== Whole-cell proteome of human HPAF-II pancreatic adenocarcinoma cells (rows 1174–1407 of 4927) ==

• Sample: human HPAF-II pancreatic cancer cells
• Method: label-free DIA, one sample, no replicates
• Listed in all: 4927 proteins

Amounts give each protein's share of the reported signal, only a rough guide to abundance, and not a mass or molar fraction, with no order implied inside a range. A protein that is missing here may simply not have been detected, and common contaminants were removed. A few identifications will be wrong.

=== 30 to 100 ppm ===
ABHD12 (Lysophosphatidylserine lipase ABHD12); ACACA (Acetyl-CoA carboxylase 1); ACO1 (Cytoplasmic aconitate hydratase); ACP1 (Low molecular weight phosphotyrosine protein phosphatase); ACSL4 (Long-chain-fatty-acid--CoA ligase 4); ACY1 (Aminoacylase-1); AIMP2 (Aminoacyl tRNA synthase complex-interacting multifunctional protein 2); AIP (AH receptor-interacting protein); AKR1C3 (Aldo-keto reductase family 1 member C3); ALDH9A1 (4-trimethylaminobutyraldehyde dehydrogenase); ANXA9 (Annexin A9); AP1B1 (AP-1 complex subunit beta-1); ARFIP1 (Arfaptin-1); ARHGEF1 (Rho guanine nucleotide exchange factor 1); ASS1 (Argininosuccinate synthase); ATP2B4 (Plasma membrane calcium-transporting ATPase 4); ATP5F1D (ATP synthase F(1) complex subunit delta, mitochondrial); ATP6V1A (V-type proton ATPase catalytic subunit A); ATXN2L (Ataxin-2-like protein); BAG6 (Large proline-rich protein BAG6).
BAZ1B (Tyrosine-protein kinase BAZ1B); BCCIP (BRCA2 and CDKN1A-interacting protein); BTF3 (Transcription factor BTF3); BTF3L4 (Transcription factor BTF3 homolog 4); CCAR1 (Cell division cycle and apoptosis regulator protein 1); CCDC47 (PAT complex subunit CCDC47); CCDC6 (Coiled-coil domain-containing protein 6); CD151 (CD151 antigen); CDC42BPB (Serine/threonine-protein kinase MRCK beta); CHP1 (Calcineurin B homologous protein 1); CISD1 (CDGSH iron-sulfur domain-containing protein 1); CLIP1 (CAP-Gly domain-containing linker protein 1); CLIP2 (CAP-Gly domain-containing linker protein 2); CLUH (Clustered mitochondria protein homolog); CMPK1 (UMP-CMP kinase); CNN2 (Calponin-2); CNOT1 (CCR4-NOT transcription complex subunit 1); COL17A1 (Collagen alpha-1(XVII) chain); COLGALT1 (Procollagen galactosyltransferase 1); COPS2 (COP9 signalosome complex subunit 2).
COPS4 (COP9 signalosome complex subunit 4); COPS5 (COP9 signalosome complex subunit 5); COX17 (Cytochrome c oxidase copper chaperone); COX5B (Cytochrome c oxidase subunit 5B, mitochondrial); COX6C (Cytochrome c oxidase subunit 6C); CPT1A (Carnitine O-palmitoyltransferase 1, liver isoform); CRYBG1 (Beta/gamma crystallin domain-containing protein 1); CSRP1 (Cysteine and glycine-rich protein 1); CSTF1 (Cleavage stimulation factor subunit 1); CSTF3 (Cleavage stimulation factor subunit 3); CTBP1 (C-terminal-binding protein 1); CTNNBL1 (Beta-catenin-like protein 1); CTSC (Dipeptidyl peptidase 1); CUL2 (Cullin-2); CYB5A (Cytochrome b5); DAD1 (Dolichyl-diphosphooligosaccharide--protein glycosyltransferase subunit DAD1); DCTN2 (Dynactin subunit 2); DDX39A (ATP-dependent RNA helicase DDX39A); DECR1 (2,4-dienoyl-CoA reductase [(3E)-enoyl-CoA-producing], mitochondrial); DHCR24 (Delta(24)-sterol reductase).
DIABLO (Diablo IAP-binding mitochondrial protein); DNAJA2 (DnaJ homolog subfamily A member 2); DOCK5 (Dedicator of cytokinesis protein 5); DRG1 (Developmentally-regulated GTP-binding protein 1); DST (Dystonin); DYNC1LI2 (Cytoplasmic dynein 1 light intermediate chain 2); ECI1 (Enoyl-CoA delta isomerase 1, mitochondrial); EEF1E1 (Eukaryotic translation elongation factor 1 epsilon-1); EIF1AY (Eukaryotic translation initiation factor 1A, Y-chromosomal); EIF1B (Eukaryotic translation initiation factor 1b); EIF2AK2 (Interferon-induced, double-stranded RNA-activated protein kinase); EIF4E (Eukaryotic translation initiation factor 4E); EMC1 (ER membrane protein complex subunit 1); ESYT2 (Extended synaptotagmin-2); EXOC4 (Exocyst complex component 4); EXOSC10 (Exosome complex component 10); FAM83H (Protein FAM83H); FKBP10 (Peptidyl-prolyl cis-trans isomerase FKBP10); GALNT2 (Polypeptide N-acetylgalactosaminyltransferase 2); GAR1 (H/ACA ribonucleoprotein complex subunit 1).
GBA1 (Lysosomal acid glucosylceramidase); GCLC (Glutamate--cysteine ligase catalytic subunit); GNB2 (Guanine nucleotide-binding protein G(I)/G(S)/G(T) subunit beta-2); GPS1 (COP9 signalosome complex subunit 1); GRB2 (Growth factor receptor-bound protein 2); GSTM3 (Glutathione S-transferase Mu 3); H1-3 (Histone H1.3); HCFC1 (Host cell factor 1); HINT2 (Adenosine 5'-monophosphoramidase HINT2); HIP1R (Huntingtin-interacting protein 1-related protein); IDI1 (Isopentenyl-diphosphate Delta-isomerase 1); IFI35 (Interferon-induced 35 kDa protein); IPO9 (Importin-9); IVD (Isovaleryl-CoA dehydrogenase, mitochondrial); JAGN1 (Protein jagunal homolog 1); KDELR1 (ER lumen protein-retaining receptor 1); KIF13B (Kinesin-like protein KIF13B); KIF2A (Kinesin-like protein KIF2A); KLC1 (Kinesin light chain 1); KPNA6 (Importin subunit alpha-7).
LAMP2 (Lysosome-associated membrane glycoprotein 2); LONP1 (Lon protease homolog, mitochondrial); LPP (Lipoma-preferred partner); LRPAP1 (Alpha-2-macroglobulin receptor-associated protein); LRRC47 (Leucine-rich repeat-containing protein 47); LYPLA1 (Acyl-protein thioesterase 1); LYPLA2 (Acyl-protein thioesterase 2); MANF (Mesencephalic astrocyte-derived neurotrophic factor); MAT2B (Methionine adenosyltransferase 2 subunit beta); MAVS (Mitochondrial antiviral-signaling protein); MCFD2 (Multiple coagulation factor deficiency protein 2); MCM2 (DNA replication licensing factor MCM2); MCM5 (DNA replication licensing factor MCM5); ME2 (NAD-dependent malic enzyme, mitochondrial); MEAK7 (MTOR-associated protein MEAK7); MESD (LRP chaperone MESD); MGST1 (Microsomal glutathione S-transferase 1); MGST3 (Glutathione S-transferase 3, mitochondrial); MRE11 (Double-strand break repair protein MRE11); MRTO4 (mRNA turnover protein 4 homolog).
MUC1 (Mucin-1); MYG1 (MYG1 exonuclease); NAPRT (Nicotinate phosphoribosyltransferase); NCLN (BOS complex subunit NCLN); NDRG1 (Protein NDRG1); NDUFB10 (NADH dehydrogenase [ubiquinone] 1 beta subcomplex subunit 10); NDUFS1 (NADH-ubiquinone oxidoreductase 75 kDa subunit, mitochondrial); NHLRC2 (NHL repeat-containing protein 2); NIT2 (Omega-amidase NIT2); NOP2 (28S rRNA (cytosine(4447)-C(5))-methyltransferase); NRDC (Nardilysin); NT5C3A (Cytosolic 5'-nucleotidase 3A); NUCKS1 (Nuclear ubiquitous casein and cyclin-dependent kinase substrate 1); NUDCD1 (NudC domain-containing protein 1); NUDT21 (Cleavage and polyadenylation specificity factor subunit 5); NUP210 (Nuclear pore membrane glycoprotein 210); NUP50 (Nuclear pore complex protein Nup50); OASL (2'-5'-oligoadenylate synthase-like protein); PABPC4 (Polyadenylate-binding protein 4); PAFAH1B3 (Platelet-activating factor acetylhydrolase IB subunit alpha1).
PALM2AKAP2 (PALM2-AKAP2 fusion protein); PCMT1 (Protein-L-isoaspartate(D-aspartate) O-methyltransferase); PDCD10 (Programmed cell death protein 10); PDCD5 (Programmed cell death protein 5); PDIA5 (Protein disulfide-isomerase A5); PDS5A (Sister chromatid cohesion protein PDS5 homolog A); PFDN5 (Prefoldin subunit 5); PGM2 (Phosphopentomutase); PHGDH (D-3-phosphoglycerate dehydrogenase); PHPT1 (14 kDa phosphohistidine phosphatase); PITRM1 (Presequence protease, mitochondrial); PLXNB2 (Plexin-B2); PML (Protein PML); PNPT1 (Polyribonucleotide nucleotidyltransferase 1, mitochondrial); POLR2B (DNA-directed RNA polymerase II subunit RPB2); PON2 (Serum paraoxonase/arylesterase 2); POP1 (Ribonucleases P/MRP protein subunit POP1); PPP1R7 (Protein phosphatase 1 regulatory subunit 7); PPP5C (Serine/threonine-protein phosphatase 5); PREP (Prolyl endopeptidase).
PRKAA1 (5'-AMP-activated protein kinase catalytic subunit alpha-1); PRKAR2A (cAMP-dependent protein kinase type II-alpha regulatory subunit); PRPF3 (U4/U6 small nuclear ribonucleoprotein Prp3); PRRC2C (Protein PRRC2C); PSIP1 (PC4 and SFRS1-interacting protein); PSMD14 (26S proteasome non-ATPase regulatory subunit 14); PTBP3 (Polypyrimidine tract-binding protein 3); PTMS (Parathymosin); PTPA (Serine/threonine-protein phosphatase 2A activator); PYCR1 (Pyrroline-5-carboxylate reductase 1, mitochondrial); PYM1 (Partner of Y14 and mago); RAB11FIP1 (Rab11 family-interacting protein 1); RAB21 (Ras-related protein Rab-21); RAB35 (Ras-related protein Rab-35); RAC1 (Ras-related C3 botulinum toxin substrate 1); RAP2B (Ras-related protein Rap-2b); RFC5 (Replication factor C subunit 5); RO60 (RNA-binding protein RO60); ROCK2 (Rho-associated protein kinase 2); RPA1 (Replication protein A 70 kDa DNA-binding subunit).
RPL37A (Large ribosomal subunit protein eL43); RUFY1 (RUN and FYVE domain-containing protein 1); SDF4 (45 kDa calcium-binding protein); SEC13 (Protein SEC13 homolog); SEC23IP (SEC23-interacting protein); SEC63 (Translocation protein SEC63 homolog); SERPINB9 (Serpin B9); SF3A2 (Splicing factor 3A subunit 2); SGPL1 (Sphingosine-1-phosphate lyase 1); SH3GLB2 (Endophilin-B2); SH3KBP1 (SH3 domain-containing kinase-binding protein 1); SLC16A3 (Monocarboxylate transporter 4); SLC38A2 (Sodium-coupled neutral amino acid symporter 2); SNRPC (U1 small nuclear ribonucleoprotein C); SNU13 (NHP2-like protein 1); SON (Protein SON); SPTLC2 (Serine palmitoyltransferase 2); SRM (Spermidine synthase); SRSF10 (Serine/arginine-rich splicing factor 10); STAG2 (Cohesin subunit SA-2).
STAT6 (Signal transducer and activator of transcription 6); STK39 (STE20/SPS1-related proline-alanine-rich protein kinase); STOML2 (Stomatin-like protein 2, mitochondrial); STT3B (Dolichyl-diphosphooligosaccharide--protein glycosyltransferase subunit STT3B); SUCLG1 (Succinate--CoA ligase [ADP/GDP-forming] subunit alpha, mitochondrial); SULT1A4 (Sulfotransferase 1A4); SULT2B1 (Sulfotransferase 2B1); SUMO1 (Small ubiquitin-related modifier 1); TFAM (Transcription factor A, mitochondrial); THOC2 (THO complex subunit 2); TMEM205 (Transmembrane protein 205); TMOD3 (Tropomodulin-3); TMX2 (Thioredoxin-related transmembrane protein 2); TOMM34 (Mitochondrial import receptor subunit TOM34); TRMT10C (tRNA methyltransferase 10 homolog C); TXLNA (Alpha-taxilin); UACA (Uveal autoantigen with coiled-coil domains and ankyrin repeats); UBA2 (SUMO-activating enzyme subunit 2); UBAP2L (Ubiquitin-associated protein 2-like); UBE2M (NEDD8-conjugating enzyme Ubc12).
UBQLN1 (Ubiquilin-1); UGP2 (UTP--glucose-1-phosphate uridylyltransferase); UMPS (Uridine 5'-monophosphate synthase); UQCR10 (Cytochrome b-c1 complex subunit 9); USP15 (Ubiquitin carboxyl-terminal hydrolase 15); USP7 (Ubiquitin carboxyl-terminal hydrolase 7); USP9X (Ubiquitin carboxyl-terminal hydrolase 9X); VASP (Vasodilator-stimulated phosphoprotein); WDR3 (WD repeat-containing protein 3); WDR36 (WD repeat-containing protein 36); WDR44 (WD repeat-containing protein 44); YAP1 (Transcriptional coactivator YAP1); YKT6 (Synaptobrevin homolog YKT6); YTHDF3 (YTH domain-containing family protein 3).